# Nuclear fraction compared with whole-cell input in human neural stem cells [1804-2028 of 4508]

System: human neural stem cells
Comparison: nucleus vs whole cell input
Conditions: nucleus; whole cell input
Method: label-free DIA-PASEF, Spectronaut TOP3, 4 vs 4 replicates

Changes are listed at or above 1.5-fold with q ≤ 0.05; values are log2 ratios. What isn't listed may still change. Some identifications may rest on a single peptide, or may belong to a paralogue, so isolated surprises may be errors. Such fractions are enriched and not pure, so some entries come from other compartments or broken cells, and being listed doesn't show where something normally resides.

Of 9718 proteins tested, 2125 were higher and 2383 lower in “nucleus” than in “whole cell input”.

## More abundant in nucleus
INO80 complex subunit C (INO80C) [Q6PI98]: +1.5, q=0.0005; Suppressor of fused homolog (SUFU) [Q9UMX1]: +1.5, q=0.0008; Histone deacetylase 9 (HDAC9) [Q9UKV0]: +1.4, q=0.0007; Eukaryotic initiation factor 4A-III (EIF4A3) [P38919]: +1.4, q=0.0008; Serine/threonine-protein kinase Nek2 (NEK2) [P51955]: +1.4, q=0.0002; Forkhead box protein N3 (FOXN3) [O00409]: +1.4, q=0.001; Testis-expressed protein 10 (TEX10) [Q9NXF1]: +1.4, q=0.0002; MBT domain-containing protein 1 (MBTD1) [Q05BQ5]: +1.4, q=0.0002; E3 ubiquitin-protein ligase RNF169 (RNF169) [Q8NCN4]: +1.4, q=0.0002; BRD4-interacting chromatin-remodeling complex-associated protein-like (BICRAL) [Q6AI39]: +1.4, q=0.004; Probable ATP-dependent RNA helicase DDX60 (DDX60) [Q8IY21]: +1.4, q=0.003.
BRCA1-A complex subunit RAP80 (UIMC1) [Q96RL1]: +1.4, q=0.001; NK-tumor recognition protein (NKTR) [P30414]: +1.4, q=0.002; Epsin-3 (EPN3) [Q9H201]: +1.4, q=0.004; Polymerase delta-interacting protein 3 (POLDIP3) [Q9BY77]: +1.4, q=0.001; TRAF3-interacting protein 1 (TRAF3IP1) [Q8TDR0]: +1.4, q=0.001; Protein AF-10 (MLLT10) [P55197]: +1.4, q=0.0004; Tubulinyl-Tyr carboxypeptidase 1 (VASH1) [Q7L8A9]: +1.4, q=0.02; Zinc finger protein 608 (ZNF608) [Q9ULD9]: +1.4, q=0.0009; Zinc finger and SCAN domain-containing protein 20 (ZSCAN20) [P17040]: +1.4, q=0.0005; Thyroid hormone receptor alpha (THRA) [P10827]: +1.4, q=0.001; Endonuclease III-like protein 1 (NTHL1) [P78549]: +1.4, q=0.0007.
Zinc finger MYM-type protein 3 (ZMYM3) [Q14202]: +1.4, q=0.001; E3 ubiquitin-protein ligase Hakai (CBLL1) [Q75N03]: +1.4, q=0.001; Chromatin target of PRMT1 protein (CHTOP) [Q9Y3Y2]: +1.4, q=0.004; Protein AF-9 (MLLT3) [P42568]: +1.4, q=0.0009; Ewing's tumor-associated antigen 1 (ETAA1) [Q9NY74]: +1.4, q=0.004; Mesoderm induction early response protein 2 (MIER2) [Q8N344]: +1.4, q=0.001; X-ray repair cross-complementing protein 5 (XRCC5) [P13010]: +1.4, q=0.0003; phospholipase A2 inhibitor and Ly6/PLAUR domain-containing protein (PINLYP) [A6NC86]: +1.4, q=0.0003; ATP-dependent RNA helicase DDX18 (DDX18) [Q9NVP1]: +1.4, q=0.002; Zinc finger protein 652 (ZNF652) [Q9Y2D9]: +1.4, q=0.0005; Probable U3 small nucleolar RNA-associated protein 11 (UTP11) [Q9Y3A2]: +1.4, q=0.004.
Cleavage stimulation factor subunit 1 (CSTF1) [Q05048]: +1.4, q=0.008; AT-rich interactive domain-containing protein 5B (ARID5B) [Q14865]: +1.4, q=0.008; Ski oncogene (SKI) [P12755]: +1.4, q=0.002; Nucleoporin NUP42 (NUP42) [O15504]: +1.4, q=0.0004; Copine-8 (CPNE8) [Q86YQ8]: +1.4, q=0.009; Broad substrate specificity ATP-binding cassette transporter ABCG2 (ABCG2) [Q9UNQ0]: +1.4, q=0.003; ATPase family gene 2 protein homolog B (AFG2B) [Q9BVQ7]: +1.4, q=0.001; Nucleus accumbens-associated protein 2 (NACC2) [Q96BF6]: +1.4, q=0.003; Polyhomeotic-like protein 3 (PHC3) [Q8NDX5]: +1.4, q=0.0005; Transcription factor Sp2 (SP2) [Q02086]: +1.4, q=0.01; Signal-induced proliferation-associated 1-like protein 3 (SIPA1L3) [O60292]: +1.4, q=0.002.
High mobility group protein B3 (HMGB3) [O15347]: +1.4, q=0.0002; Nuclear factor NF-kappa-B p105 subunit (NFKB1) [P19838]: +1.4, q=0.01; Latent-transforming growth factor beta-binding protein 1 (LTBP1) [Q14766]: +1.4, q=0.007; LIM domain and actin-binding protein 1 (LIMA1) [Q9UHB6]: +1.4, q=0.004; Zinc finger and SCAN domain-containing protein 21 (ZSCAN21) [Q9Y5A6]: +1.4, q=0.0006; Death-inducer obliterator 1 (DIDO1) [Q9BTC0]: +1.4, q=0.0007; Small nuclear ribonucleoprotein E (SNRPE) [P62304]: +1.4, q=0.0001; Zinc finger SWIM domain-containing protein 6 (ZSWIM6) [Q9HCJ5]: +1.4, q=0.002; Rho GTPase-activating protein 10 (ARHGAP10) [A1A4S6]: +1.4, q=0.0009; Protein PRRC2C (PRRC2C) [Q9Y520]: +1.4, q=0.0002; SURP and G-patch domain-containing protein 1 (SUGP1) [Q8IWZ8]: +1.4, q=0.0007.
U5 small nuclear ribonucleoprotein 200 kDa helicase (SNRNP200) [O75643]: +1.4, q=0.0002; Zinc finger protein 407 (ZNF407) [Q9C0G0]: +1.4, q=0.002; Histone acetyltransferase KAT2A (KAT2A) [Q92830]: +1.4, q=0.0005; Serine/Arginine-related protein 53 (RSRC1) [Q96IZ7]: +1.4, q=0.0001; Transcriptional activator GLI3 (GLI3) [P10071]: +1.4, q=0.0008; Myosin-10 (MYH10) [P35580]: +1.4, q=0.008; Protein MIS12 homolog (MIS12) [Q9H081]: +1.4, q=0.0007; Alpha-actinin-1 (ACTN1) [P12814]: +1.4, q=0.005; PR domain zinc finger protein 4 (PRDM4) [Q9UKN5]: +1.4, q=0.0003; Coiled-coil domain-containing protein 86 (CCDC86) [Q9H6F5]: +1.4, q=0.003; DBF4-type zinc finger-containing protein 2 (ZDBF2) [Q9HCK1]: +1.4, q=0.007.
Ribosome biogenesis regulatory protein homolog (RRS1) [Q15050]: +1.4, q=0.005; Histone lysine demethylase PHF8 (PHF8) [Q9UPP1]: +1.4, q=0.004; Protein mago nashi homolog (MAGOH) [P61326]: +1.4, q=0.002; Centromere protein X (CENPX) [A8MT69]: +1.4, q=0.001; Cell division cycle-associated protein 2 (CDCA2) [Q69YH5]: +1.4, q=0.004; Nuclear mitotic apparatus protein 1 (NUMA1) [Q14980]: +1.4, q=0.004; Probable splicing factor YJU2B (YJU2B) [P13994]: +1.4, q=0.002; Transcription factor Dp-1 (TFDP1) [Q14186]: +1.4, q=0.0006; Lysine-specific demethylase PHF2 (PHF2) [O75151]: +1.4, q=0.003; RNA-binding protein 3 (RBM3) [P98179]: +1.4, q=0.002; Methionine aminopeptidase 1 (METAP1) [P53582]: +1.4, q=0.0002.
Microphthalmia-associated transcription factor (MITF) [O75030]: +1.4, q=0.03; Cleavage and polyadenylation specificity factor subunit 7 (CPSF7) [Q8N684]: +1.4, q=0.0001; RNA-binding protein 34 (RBM34) [P42696]: +1.4, q=0.0007; Cyclic AMP-dependent transcription factor ATF-1 (ATF1) [P18846]: +1.4, q=0.001; Rho GTPase-activating protein SYDE2 (SYDE2) [Q5VT97]: +1.4, q=0.05; Cysteine-rich protein 2-binding protein (KAT14) [Q9H8E8]: +1.4, q=0.003; Probable E3 ubiquitin-protein ligase HECTD4 (HECTD4) [Q9Y4D8]: +1.4, q=0.001; Nuclear receptor subfamily 2 group F member 6 (NR2F6) [P10588]: +1.4, q=0.0005; CGG triplet repeat-binding protein 1 (CGGBP1) [Q9UFW8]: +1.4, q=0.0003; Aprataxin and PNK-like factor (APLF) [Q8IW19]: +1.4, q=0.002; Kinase D-interacting substrate of 220 kDa (KIDINS220) [Q9ULH0]: +1.4, q=0.002.
Transcription initiation factor TFIID subunit 6 (TAF6) [P49848]: +1.4, q=0.0003; Probable JmjC domain-containing histone demethylation protein 2C (JMJD1C) [Q15652]: +1.4, q=0.001; Wings apart-like protein homolog (WAPL) [Q7Z5K2]: +1.4, q=0.003; Serine/arginine-rich splicing factor 1 (SRSF1) [Q07955]: +1.4, q=0.0004; Pre-mRNA-splicing factor SPF27 (BCAS2) [O75934]: +1.4, q=0.0002; High mobility group protein B2 (HMGB2) [P26583]: +1.4, q=0.0002; Forkhead box protein M1 (FOXM1) [Q08050]: +1.4, q=0.001; Zinc finger protein 134 (ZNF134) [P52741]: +1.4, q=0.001; SAM and SH3 domain-containing protein 1 (SASH1) [O94885]: +1.4, q=0.005; Small nuclear ribonucleoprotein Sm D1 (SNRPD1) [P62314]: +1.4, q=0.0004; Far upstream element-binding protein 2 (KHSRP) [Q92945]: +1.4, q=0.0002.
Helicase-like transcription factor (HLTF) [Q14527]: +1.4, q=0.001; Integrator complex subunit 15 (INTS15) [Q96N11]: +1.4, q=0.001; Fibrillin-2 (FBN2) [P35556]: +1.4, q=0.01; RNA-binding protein FUS (FUS) [P35637]: +1.4, q=0.0004; PHD finger protein 6 (PHF6) [Q8IWS0]: +1.4, q=0.0002; MAP3K12-binding inhibitory protein 1 (MBIP) [Q9NS73]: +1.4, q=0.002; Serine/threonine-protein phosphatase PP1-gamma catalytic subunit (PPP1CC) [P36873]: +1.4, q=0.001; Serine/arginine-rich splicing factor 8 (SRSF8) [Q9BRL6]: +1.4, q=0.0009; Transcription factor A, mitochondrial (TFAM) [Q00059]: +1.4, q=0.0004; Tigger transposable element-derived protein 3 (TIGD3) [Q6B0B8]: +1.4, q=0.006; Arginine and glutamate-rich protein 1 (ARGLU1) [Q9NWB6]: +1.4, q=0.0001.
G/T mismatch-specific thymine DNA glycosylase (TDG) [Q13569]: +1.4, q=0.002; Protein limb expression 1 homolog (LIX1) [Q8N485]: +1.4, q=0.0009; mRNA export factor GLE1 (GLE1) [Q53GS7]: +1.4, q=0.0009.

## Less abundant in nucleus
Tryptophan--tRNA ligase, cytoplasmic (WARS1) [P23381]: -1.4, q=0.002; Coatomer subunit gamma-1 (COPG1) [Q9Y678]: -1.4, q=0.001; Phosphorylase b kinase gamma catalytic chain, liver/testis isoform (PHKG2) [P15735]: -1.4, q=0.0006; Mitogen-activated protein kinase 9 (MAPK9) [P45984]: -1.4, q=0.003; Proteasome subunit beta type-1 (PSMB1) [P20618]: -1.4, q=0.001; Elongation factor 2 (EEF2) [P13639]: -1.4, q=0.004; ADP-ribosylation factor 4 (ARF4) [P18085]: -1.4, q=0.001; Caspase-2 (CASP2) [P42575]: -1.4, q=0.004; tRNA (guanine(6)-N(2))-methyltransferase THUMP3 (THUMPD3) [Q9BV44]: -1.4, q=0.001; Mirror-image polydactyly gene 1 protein (MIPOL1) [Q8TD10]: -1.4, q=0.004; FAST kinase domain-containing protein 5, mitochondrial (FASTKD5) [Q7L8L6]: -1.4, q=0.004; Uncharacterized protein encoded by LINC02872 (LINC02872) [A2RU37]: -1.4, q=0.002.
Coatomer subunit beta (COPB1) [P53618]: -1.4, q=0.002; HEAT repeat-containing protein 5B (HEATR5B) [Q9P2D3]: -1.4, q=0.002; Putative zinc finger protein 730 (ZNF730) [Q6ZMV8]: -1.4, q=0.001; F-box only protein 7 (FBXO7) [Q9Y3I1]: -1.4, q=0.0002; Bis(monoacylglycero)phosphate synthase CLN5 (CLN5) [O75503]: -1.4, q=0.005; Phosphatidylinositol transfer protein beta isoform (PITPNB) [P48739]: -1.4, q=0.005; CAP-Gly domain-containing linker protein 1 (CLIP1) [P30622]: -1.4, q=0.007; Chloride intracellular channel protein 4 (CLIC4) [Q9Y696]: -1.4, q=0.004; Haloacid dehalogenase-like hydrolase domain-containing protein 3 (HDHD3) [Q9BSH5]: -1.4, q=0.009; Acyl-protein thioesterase 1 (LYPLA1) [O75608]: -1.4, q=0.002; 5-formyltetrahydrofolate cyclo-ligase (MTHFS) [P49914]: -1.4, q=0.003; Endoplasmin (HSP90B1) [P14625]: -1.4, q=0.003.
Prostaglandin reductase 1 (PTGR1) [Q14914]: -1.4, q=0.02; Tumor necrosis factor alpha-induced protein 8 (TNFAIP8) [O95379]: -1.4, q=0.005; Serine/threonine-protein phosphatase CPPED1 (CPPED1) [Q9BRF8]: -1.4, q=0.005; Integrator complex assembly factor BRAT1 (BRAT1) [Q6PJG6]: -1.4, q=0.001; DNA replication licensing factor MCM7 (MCM7) [P33993]: -1.4, q=0.001; DNA replication licensing factor MCM2 (MCM2) [P49736]: -1.4, q=0.002; Stress-70 protein, mitochondrial (HSPA9) [P38646]: -1.4, q=0.001; NudC domain-containing protein 3 (NUDCD3) [Q8IVD9]: -1.4, q=0.001; tRNA (guanine(10)-N(2))-methyltransferase TRMT11 (TRMT11) [Q7Z4G4]: -1.4, q=0.002; Protein Hook homolog 1 (HOOK1) [Q9UJC3]: -1.4, q=0.004; Proteasome assembly chaperone 3 (PSMG3) [Q9BT73]: -1.4, q=0.002; COX assembly mitochondrial protein homolog (CMC1) [Q7Z7K0]: -1.4, q=0.03.
Rab GDP dissociation inhibitor alpha (GDI1) [P31150]: -1.4, q=0.003; Clustered mitochondria protein homolog (CLUH) [O75153]: -1.4, q=0.001; CUE domain-containing protein 2 (CUEDC2) [Q9H467]: -1.4, q=0.006; Protein phosphatase 1B (PPM1B) [O75688]: -1.4, q=0.002; LIM domain kinase 1 (LIMK1) [P53667]: -1.4, q=0.001; DNA replication complex GINS protein PSF2 (GINS2) [Q9Y248]: -1.4, q=0.004; Fermitin family homolog 2 (FERMT2) [Q96AC1]: -1.4, q=0.002; WD repeat-containing protein 41 (WDR41) [Q9HAD4]: -1.4, q=0.003; Proline-rich AKT1 substrate 1 (AKT1S1) [Q96B36]: -1.4, q=0.001; Protein arginine N-methyltransferase 5 (PRMT5) [O14744]: -1.4, q=0.002; Transforming growth factor-beta receptor-associated protein 1 (TGFBRAP1) [Q8WUH2]: -1.4, q=0.004; Peptidyl-prolyl cis-trans isomerase FKBP9 (FKBP9) [O95302]: -1.4, q=0.003.
Peptidyl-prolyl cis-trans isomerase FKBP5 (FKBP5) [Q13451]: -1.4, q=0.0008; Molybdopterin synthase catalytic subunit (MOCS2) [O96007]: -1.4, q=0.02; Galectin-related protein (LGALSL) [Q3ZCW2]: -1.4, q=0.006; Phosphoglycerate kinase 1 (PGK1) [P00558]: -1.4, q=0.01; Ubiquitin-associated domain-containing protein 1 (UBAC1) [Q9BSL1]: -1.4, q=0.004; Hydroxysteroid dehydrogenase-like protein 2 (HSDL2) [Q6YN16]: -1.4, q=0.008; Tetratricopeptide repeat protein 39C (TTC39C) [Q8N584]: -1.4, q=0.02; Annexin A7 (ANXA7) [P20073]: -1.4, q=0.007; TSC22 domain family protein 1 (TSC22D1) [Q15714]: -1.4, q=0.01; MAP kinase-activated protein kinase 3 (MAPKAPK3) [Q16644]: -1.4, q=0.008; Glutamyl-tRNA(Gln) amidotransferase subunit B, mitochondrial (GATB) [O75879]: -1.4, q=0.0007; Deoxyhypusine hydroxylase (DOHH) [Q9BU89]: -1.4, q=0.001.
Ankyrin repeat and SAM domain-containing protein 1A (ANKS1A) [Q92625]: -1.4, q=0.005; Methylmalonyl-CoA mutase, mitochondrial (MMUT) [P22033]: -1.4, q=0.01; Pleckstrin homology domain-containing family O member 2 (PLEKHO2) [Q8TD55]: -1.4, q=0.001; Proteasome subunit beta type-2 (PSMB2) [P49721]: -1.4, q=0.004; E3 ubiquitin-protein transferase MAEA (MAEA) [Q7L5Y9]: -1.4, q=0.001; Serine/threonine-protein kinase greatwall (MASTL) [Q96GX5]: -1.4, q=0.0005; Ubiquitin carboxyl-terminal hydrolase 8 (USP8) [P40818]: -1.4, q=0.001; LIM domain-containing protein 1 (LIMD1) [Q9UGP4]: -1.4, q=0.004; Peptidyl-prolyl cis-trans isomerase FKBP7 (FKBP7) [Q9Y680]: -1.4, q=0.01; Cytoplasmic dynein 1 intermediate chain 2 (DYNC1I2) [Q13409]: -1.4, q=0.002; Dual specificity protein phosphatase 3 (DUSP3) [P51452]: -1.4, q=0.008; Cytoplasmic dynein 1 heavy chain 1 (DYNC1H1) [Q14204]: -1.4, q=0.001.
Nucleobindin-2 (NUCB2) [P80303]: -1.4, q=0.004; Protein NipSnap homolog 3A (NIPSNAP3A) [Q9UFN0]: -1.4, q=0.003; 26S proteasome non-ATPase regulatory subunit 9 (PSMD9) [O00233]: -1.4, q=0.007; Angio-associated migratory cell protein (AAMP) [Q13685]: -1.4, q=0.004; Prefoldin subunit 2 (PFDN2) [Q9UHV9]: -1.4, q=0.006; Phospholysine phosphohistidine inorganic pyrophosphate phosphatase (LHPP) [Q9H008]: -1.4, q=0.002; Protein adenylyltransferase SelO, mitochondrial (SELENOO) [Q9BVL4]: -1.4, q=0.002; Serine/threonine-protein phosphatase 4 regulatory subunit 3A (PPP4R3A) [Q6IN85]: -1.4, q=0.004; Protoporphyrinogen oxidase (PPOX) [P50336]: -1.4, q=0.005; Beta-mannosidase (MANBA) [O00462]: -1.4, q=0.01; Golgi resident protein GCP60 (ACBD3) [Q9H3P7]: -1.4, q=0.002; Pantothenate kinase 2, mitochondrial (PANK2) [Q9BZ23]: -1.3, q=0.001.
Eukaryotic initiation factor 4A-I (EIF4A1) [P60842]: -1.3, q=0.002; Septin-8 (SEPTIN8) [Q92599]: -1.3, q=0.001; Presequence protease, mitochondrial (PITRM1) [Q5JRX3]: -1.3, q=0.008; Cysteine protease ATG4A (ATG4A) [Q8WYN0]: -1.3, q=0.006; Lipoma-preferred partner (LPP) [Q93052]: -1.3, q=0.002; WASH complex subunit 4 (WASHC4) [Q2M389]: -1.3, q=0.001; CTP synthase 2 (CTPS2) [Q9NRF8]: -1.3, q=0.006; UBX domain-containing protein 7 (UBXN7) [O94888]: -1.3, q=0.008; NAD-dependent protein deacylase sirtuin-5, mitochondrial (SIRT5) [Q9NXA8]: -1.3, q=0.004; Acyl-protein thioesterase 2 (LYPLA2) [O95372]: -1.3, q=0.005; Zinc phosphodiesterase ELAC protein 1 (ELAC1) [Q9H777]: -1.3, q=0.005; Phosphatidylinositol 3-kinase catalytic subunit type 3 (PIK3C3) [Q8NEB9]: -1.3, q=0.0007.
Protein RUFY3 (RUFY3) [Q7L099]: -1.3, q=0.002; Prefoldin subunit 1 (PFDN1) [O60925]: -1.3, q=0.003; Hypoxia-inducible factor 1-alpha inhibitor (HIF1AN) [Q9NWT6]: -1.3, q=0.004; Tetratricopeptide repeat protein 5 (TTC5) [Q8N0Z6]: -1.3, q=0.002; Ubiquitin carboxyl-terminal hydrolase 14 (USP14) [P54578]: -1.3, q=0.003; 40-kDa huntingtin-associated protein (F8A1) [P23610]: -1.3, q=0.006; Thioredoxin-dependent peroxide reductase, mitochondrial (PRDX3) [P30048]: -1.3, q=0.009; Serine/threonine-protein kinase Nek3 (NEK3) [P51956]: -1.3, q=0.003; Nuclear transport factor 2 (NUTF2) [P61970]: -1.3, q=0.02; Lysosomal thioesterase PPT2 (PPT2) [Q9UMR5]: -1.3, q=0.006; Probable RNA-binding protein EIF1AD (EIF1AD) [Q8N9N8]: -1.3, q=0.01; Receptor-interacting serine/threonine-protein kinase 1 (RIPK1) [Q13546]: -1.3, q=0.002.
tRNA (guanine-N(7)-)-methyltransferase non-catalytic subunit WDR4 (WDR4) [P57081]: -1.3, q=0.007; Eukaryotic translation initiation factor 3 subunit D (EIF3D) [O15371]: -1.3, q=0.001; Serine/threonine-protein kinase SIK3 (SIK3) [Q9Y2K2]: -1.3, q=0.005; Large ribosomal subunit protein mL53 (MRPL53) [Q96EL3]: -1.3, q=0.001.